# At1g51540 At1g51540 in Arabidopsis thaliana

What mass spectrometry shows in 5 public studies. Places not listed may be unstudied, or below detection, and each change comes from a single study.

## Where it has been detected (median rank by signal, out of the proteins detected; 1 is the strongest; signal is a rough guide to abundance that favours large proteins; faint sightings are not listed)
root [#2400 of 7800 (2 studies, 220 to 4700)]
whole plant [#4600 of 10000 (1 study)]

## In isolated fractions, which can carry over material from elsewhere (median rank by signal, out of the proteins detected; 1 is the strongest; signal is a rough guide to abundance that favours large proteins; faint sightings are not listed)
root, plasma membrane [#1400 of 4800 (1 study)]

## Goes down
seeds of Arabidopsis thaliana accession Cvi-0; imbibed (48 h) vs after-ripened seeds, monosomal fraction: 3.1x (n=3)
seeds of Arabidopsis thaliana accession Cvi-0 vs seeds of Arabidopsis thaliana accession Col-0; Cvi-0 vs Col-0, imbibed seeds, monosomal fraction: 2x (n=3)
seeds of Arabidopsis thaliana accession Cvi-0 vs seeds of Arabidopsis thaliana accession Col-0; Cvi-0 vs Col-0, imbibed seeds, polysomal fraction: 2x (n=3)